**CELE_F59B1.8 – CHK kinase-like domain-containing protein in Caenorhabditis elegans [O61882]**

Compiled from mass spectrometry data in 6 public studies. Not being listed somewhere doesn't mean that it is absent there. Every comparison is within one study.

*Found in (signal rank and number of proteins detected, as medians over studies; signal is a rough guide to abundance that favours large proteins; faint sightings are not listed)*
• young adult	no. 2900 of 5200 (2 studies, 2200 to 3700)
• whole body	no. 3300 of 5100 (2 studies)

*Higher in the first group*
• UV-B (60 mJ/cm2, 6 h) vs mock treatment — whole L1 larvae of Caenorhabditis elegans (wild type N2) — 2.3x (n=5)
• UV-B (60 mJ/cm2, 6 h) vs mock treatment — whole L1 larvae of Caenorhabditis elegans lin-52(n771) mutants — 2.2x (n=5)
• day 15 vs day 1 of adulthood, wild type — whole adult C. elegans worms — 3.8x (n=4)

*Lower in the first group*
• daf-2(e1370) vs wild type, both at day 15 of adulthood — whole adult C. elegans worms — 2.9x (n=4)